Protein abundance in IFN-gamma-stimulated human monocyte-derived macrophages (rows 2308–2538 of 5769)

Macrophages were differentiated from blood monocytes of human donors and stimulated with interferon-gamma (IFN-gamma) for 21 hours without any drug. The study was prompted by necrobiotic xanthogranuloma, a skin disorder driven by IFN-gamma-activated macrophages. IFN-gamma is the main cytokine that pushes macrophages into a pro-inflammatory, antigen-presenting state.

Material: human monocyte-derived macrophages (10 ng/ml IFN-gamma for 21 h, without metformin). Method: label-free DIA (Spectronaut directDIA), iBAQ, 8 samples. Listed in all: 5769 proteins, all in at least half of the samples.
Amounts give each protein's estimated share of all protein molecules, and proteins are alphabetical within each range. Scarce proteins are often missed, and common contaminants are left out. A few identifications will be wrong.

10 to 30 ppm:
Mitochondrial potassium channel ATP-binding subunit (ABCB8); BRISC complex subunit Abraxas 2 (ABRAXAS2); Short/branched chain specific acyl-CoA dehydrogenase, mitochondrial (ACADSB); Apoptotic chromatin condensation inducer in the nucleus (ACIN1); Medium-chain acyl-CoA ligase ACSF2, mitochondrial (ACSF2); Aminoacylase-1 (ACY1); Arf-GAP with dual PH domain-containing protein 1 (ADAP1); Adhesion G protein-coupled receptor E2 (ADGRE2); AMP deaminase 2 (AMPD2); MICOS complex subunit MIC27 (APOOL); ADP-ribosylation factor GTPase-activating protein 1 (ARFGAP1); Arginine and glutamate-rich protein 1 (ARGLU1); Rho guanine nucleotide exchange factor 10-like protein (ARHGEF10L); Rho guanine nucleotide exchange factor 6 (ARHGEF6); Armadillo repeat-containing X-linked protein 3 (ARMCX3); Arrestin domain-containing protein 1 (ARRDC1); Polyamine-transporting ATPase 13A3 (ATP13A3); BRISC and BRCA1-A complex member 2 (BABAM2); Bcl-2-like protein 1 (BCL2L1); Biogenesis of lysosome-related organelles complex 1 subunit 1 (BLOC1S1); Biogenesis of lysosome-related organelles complex 1 subunit 4 (BLOC1S4); Lys-63-specific deubiquitinase BRCC36 (BRCC3); Uncharacterized protein C11orf98 (C11orf98); Calcium/calmodulin-dependent protein kinase type II subunit gamma (CAMK2G); Cyclin-D1-binding protein 1 (CCNDBP1); Macrosialin (CD68); Cell division cycle 5-like protein (CDC5L); Ceramide synthase 2 (CERS2); Mitochondrial intermembrane space import and assembly protein 40 (CHCHD4); Charged multivesicular body protein 2b (CHMP2B).
Probable cytosolic iron-sulfur protein assembly protein CIAO1 (CIAO1); CDGSH iron-sulfur domain-containing protein 1 (CISD1); C-type lectin domain family 4 member E (CLEC4E); COX assembly mitochondrial protein 2 homolog (CMC2); COMM domain-containing protein 6 (COMMD6); COMM domain-containing protein 8 (COMMD8); COMM domain-containing protein 9 (COMMD9); COP9 signalosome complex subunit 7a (COPS7A); Cleavage stimulation factor subunit 1 (CSTF1); CTTNBP2 N-terminal-like protein (CTTNBP2NL); Spliceosome-associated protein CWC15 homolog (CWC15); 25-hydroxyvitamin D-1 alpha hydroxylase, mitochondrial (CYP27B1); Deoxycytidylate deaminase (DCTD); H/ACA ribonucleoprotein complex subunit DKC1 (DKC1); DnaJ homolog subfamily C member 10 (DNAJC10); DnaJ homolog subfamily C member 9 (DNAJC9); Dedicator of cytokinesis protein 5 (DOCK5); Dipeptidyl peptidase 9 (DPP9); Dr1-associated corepressor (DRAP1); Deoxyuridine 5'-triphosphate nucleotidohydrolase, mitochondrial (DUT); Interleukin-27 subunit beta (EBI3); Enoyl-CoA delta isomerase 2 (ECI2); Translation initiation factor eIF2B subunit gamma (EIF2B3); Eukaryotic translation initiation factor 5B (EIF5B); ER membrane protein complex subunit 1 (EMC1); ER membrane protein complex subunit 6 (EMC6); Gamma-enolase (ENO2); Epidermal growth factor receptor substrate 15-like 1 (EPS15L1); Ergosterol biosynthetic protein 28 homolog (ERG28); Endoplasmic reticulum lectin 1 (ERLEC1).
40-kDa huntingtin-associated protein (F8A1); Protein FAM114A2 (FAM114A2); Protein FAM136A (FAM136A); Protein FAM32A (FAM32A); NADPH:adrenodoxin oxidoreductase, mitochondrial (FDXR); FH1/FH2 domain-containing protein 1 (FHOD1); RNA-binding protein FXR1 (FXR1); Glycine amidinotransferase, mitochondrial (GATM); Stalled ribosome sensor GCN1 (GCN1); Ganglioside-induced differentiation-associated protein 2 (GDAP2); ADP-ribosylation factor-binding protein GGA1 (GGA1); GH3 domain-containing protein (GHDC); GDP-mannose 4,6 dehydratase (GMDS); GMP synthase [glutamine-hydrolyzing] (GMPS); Guanine nucleotide-binding protein subunit alpha-11 (GNA11); Vesicle transport protein GOT1B (GOLT1B); Golgi SNAP receptor complex member 1 (GOSR1); GRAM domain-containing protein 4 (GRAMD4); Glutathione S-transferase Mu 1 (GSTM1); Transcription initiation factor IIB (GTF2B); Host cell factor 1 (HCFC1); Haloacid dehalogenase-like hydrolase domain-containing protein 2 (HDHD2); Haloacid dehalogenase-like hydrolase domain-containing 5 (HDHD5); HLA class II histocompatibility antigen, DM alpha chain (HLA-DMA); HLA class II histocompatibility antigen, DM beta chain (HLA-DMB); Insulin-degrading enzyme (IDE); Interferon-induced protein with tetratricopeptide repeats 5 (IFIT5); Inhibitor of nuclear factor kappa-B kinase-interacting protein (IKBIP); Pro-interleukin-16 (IL16); Integrin-linked kinase-associated serine/threonine phosphatase 2C (ILKAP).
Phosphatidylinositol 3,4,5-trisphosphate 5-phosphatase 1 (INPP5D); Immunity-related GTPase family Q protein (IRGQ); Isochorismatase domain-containing protein 1 (ISOC1); Isochorismatase domain-containing protein 2 (ISOC2); Uncharacterized protein KIAA0930 (KIAA0930); Leucine-rich repeat and calponin homology domain-containing protein 1 (LRCH1); Leucine-rich repeat flightless-interacting protein 2 (LRRFIP2); LYR motif-containing protein 4 (LYRM4); Amine oxidase [flavin-containing] A (MAOA); MAP kinase-activated protein kinase 2 (MAPKAPK2); Mitochondrial antiviral-signaling protein (MAVS); Methylcrotonoyl-CoA carboxylase beta chain, mitochondrial (MCCC2); Methionine aminopeptidase 1 (METAP1); Methylthioribose-1-phosphate isomerase (MRI1); Large ribosomal subunit protein mL41 (MRPL41); Small ribosomal subunit protein uS7m (MRPS7); mRNA turnover protein 4 homolog (MRTO4); Unconventional myosin-XVIIIa (MYO18A); Unconventional myosin-IXb (MYO9B); Alpha-N-acetylglucosaminidase (NAGLU); Nuclear receptor coactivator 5 (NCOA5); Protein NDRG3 (NDRG3); NADH dehydrogenase [ubiquinone] 1 alpha subcomplex subunit 6 (NDUFA6); NADH dehydrogenase [ubiquinone] iron-sulfur protein 4, mitochondrial (NDUFS4); NHL repeat-containing protein 2 (NHLRC2); Nucleoside diphosphate kinase 3 (NME3); Nicotinamide/nicotinic acid mononucleotide adenylyltransferase 1 (NMNAT1); Neuroplastin (NPTN); NAD(P)H dehydrogenase [quinone] 1 (NQO1); Ribosyldihydronicotinamide dehydrogenase [quinone] (NQO2).
Cancer-related nucleoside-triphosphatase (NTPCR); Cytosolic Fe-S cluster assembly factor NUBP2 (NUBP2); NudC domain-containing protein 2 (NUDCD2); Oxidized purine nucleoside triphosphate hydrolase (NUDT1); Nuclear mitotic apparatus protein 1 (NUMA1); Nucleoporin Nup43 (NUP43); Oxysterol-binding protein 1 (OSBP); tRNA N6-adenosine threonylcarbamoyltransferase (OSGEP); Platelet-activating factor acetylhydrolase IB subunit alpha1 (PAFAH1B3); Polyadenylate-binding protein-interacting protein 1 (PAIP1); Poly [ADP-ribose] polymerase 1 (PARP1); Protein PAXX (PAXX); [Pyruvate dehydrogenase [acetyl-transferring]]-phosphatase 1, mitochondrial (PDP1); Peroxisomal membrane protein 11B (PEX11B); 6-phosphofructo-2-kinase/fructose-2,6-bisphosphatase 3 (PFKFB3); Serine/threonine-protein phosphatase PGAM5, mitochondrial (PGAM5); Cytosolic phospholipase A2 (PLA2G4A); Phospholipase A-2-activating protein (PLAA); Plexin-B2 (PLXNB2); Mitochondrial-processing peptidase subunit alpha (PMPCA); GDP-fucose protein O-fucosyltransferase 1 (POFUT1); DNA-directed RNA polymerases I, II, and III subunit RPABC1 (POLR2E); Protein phosphatase 1G (PPM1G); Protein phosphatase methylesterase 1 (PPME1); Phosphatidylinositol 3,4,5-trisphosphate-dependent Rac exchanger 1 protein (PREX1); Tyrosine-protein phosphatase non-receptor type 11 (PTPN11); Tyrosine-protein phosphatase non-receptor type 2 (PTPN2); Pituitary tumor-transforming gene 1 protein-interacting protein (PTTG1IP); Queuosine 5'-phosphate N-glycosylase/hydrolase (QNG1); Ras-related protein Rab-24 (RAB24).
Rab3 GTPase-activating protein non-catalytic subunit (RAB3GAP2); Ran-binding protein 3 (RANBP3); Ribonucleoprotein PTB-binding 1 (RAVER1); Retinoblastoma-associated protein (RB1); Histone-binding protein RBBP7 (RBBP7); RNA-binding protein 4B (RBM4B); Mitochondrial Rho GTPase 2 (RHOT2); Receptor-interacting serine/threonine-protein kinase 1 (RIPK1); Receptor-interacting serine/threonine-protein kinase 2 (RIPK2); Ribonuclease pancreatic (RNASE1); mRNA cap guanine-N(7) methyltransferase (RNMT); Ribonucleoside-diphosphate reductase subunit M2 B (RRM2B); Ribosomal L1 domain-containing protein 1 (RSL1D1); Protein S100-A12 (S100A12); Sterile alpha motif domain-containing protein 9 (SAMD9); Spliceosome associated factor 3, U4/U6 recycling protein (SART3); Ribosome maturation protein SBDS (SBDS); Protein transport protein Sec24A (SEC24A); Translocation protein SEC63 homolog (SEC63); Secreted and transmembrane protein 1 (SECTM1); Actin-histidine N-methyltransferase (SETD3); Shiftless antiviral inhibitor of ribosomal frameshifting protein (SHFL); Sialic acid-binding Ig-like lectin 9 (SIGLEC9); Superkiller complex protein 8 (SKIC8); Long-chain fatty acid transport protein 3 (SLC27A3); Glucose-6-phosphate exchanger SLC37A2 (SLC37A2); Equilibrative nucleobase transporter 1 (SLC43A3); Solute carrier family 67 member A1 (SLC67A1); STE20-like serine/threonine-protein kinase (SLK); SWI/SNF-related matrix-associated actin-dependent regulator of chromatin subfamily E member 1 (SMARCE1).
Small integral membrane protein 20 (SMIM20); Vacuolar-sorting protein SNF8 (SNF8); SNW domain-containing protein 1 (SNW1); Sorting nexin-11 (SNX11); Vinexin (SORBS3); Nuclear body protein SP140-like protein (SP140L); Protein spinster homolog 1 (SPNS1); SLIT-ROBO Rho GTPase-activating protein 2 (SRGAP2); Signal transducing adapter molecule 1 (STAM); Syntaxin-5 (STX5); Formylglycine-generating enzyme (SUMF1); Small ubiquitin-related modifier 2 (SUMO2); FACT complex subunit SPT16 (SUPT16H); SUZ RNA-binding domain-containing (SZRD1); Transforming acidic coiled-coil-containing protein 1 (TACC1); Translational activator of cytochrome c oxidase 1 (TACO1); TBC1 domain family member 9B (TBC1D9B); Transcription factor A, mitochondrial (TFAM); Transforming growth factor beta-1 proprotein (TGFB1); Nucleolysin TIAR (TIAL1); Mitochondrial import inner membrane translocase subunit TIM44 (TIMM44); Transmembrane emp24 domain-containing protein 1 (TMED1); Transmembrane protein 11, mitochondrial (TMEM11); Cell cycle control protein 50A (TMEM30A); Transmembrane and ubiquitin-like domain-containing protein 1 (TMUB1); Nucleoprotein TPR (TPR); Trafficking protein particle complex subunit 1 (TRAPPC1); Trafficking protein particle complex subunit 5 (TRAPPC5); Alpha-taxilin (TXLNA); NEDD8-activating enzyme E1 catalytic subunit (UBA3).
Ubiquitin-like modifier-activating enzyme 5 (UBA5); Ubiquitin-like domain-containing CTD phosphatase 1 (UBLCP1); Ubiquilin-2 (UBQLN2); UBX domain-containing protein 4 (UBXN4); UDP-glucose 6-dehydrogenase (UGDH); Ubiquitin carboxyl-terminal hydrolase 4 (USP4); Ubiquitin carboxyl-terminal hydrolase 7 (USP7); Vacuolar ATPase assembly protein VMA22 (VMA22); Intermembrane lipid transfer protein VPS13C (VPS13C); Vacuolar protein sorting-associated protein 33A (VPS33A); Vacuolar protein-sorting-associated protein 36 (VPS36); Vacuolar protein sorting-associated protein 45 (VPS45); Vacuolar protein sorting-associated protein 4A (VPS4A); WASH complex subunit 4 (WASHC4); WW domain-binding protein 11 (WBP11); WD repeat-containing protein 11 (WDR11); WD repeat-containing protein 5 (WDR5); WD repeat-containing protein 91 (WDR91); Y-box-binding protein 3 (YBX3); Zinc finger CCHC domain-containing protein 8 (ZCCHC8); Zinc finger FYVE domain-containing protein 16 (ZFYVE16).